# Library-matched metabolites in a cultured environmental isolate of Nigrospora oryzae

Nigrospora oryzae is a dematiaceous fungus found as an endophyte and pathogen of grasses, including rice. An environmental isolate was grown in culture and profiled by reversed-phase liquid chromatography and high-resolution tandem mass spectrometry. Compounds were named by matching fragment spectra against reference libraries.

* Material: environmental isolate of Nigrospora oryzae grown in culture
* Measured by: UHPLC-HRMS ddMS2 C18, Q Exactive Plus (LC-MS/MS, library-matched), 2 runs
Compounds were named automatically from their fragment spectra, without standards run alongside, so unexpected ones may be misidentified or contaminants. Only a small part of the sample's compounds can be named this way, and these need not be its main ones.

Guanine: identified in 2 of 2 runs; 4-Acetamidobenzoic acid: identified in 1 of 2 runs.

The matches include guanine and 4-acetamidobenzoic acid. The latter was matched in only one run, so its identity is tentative.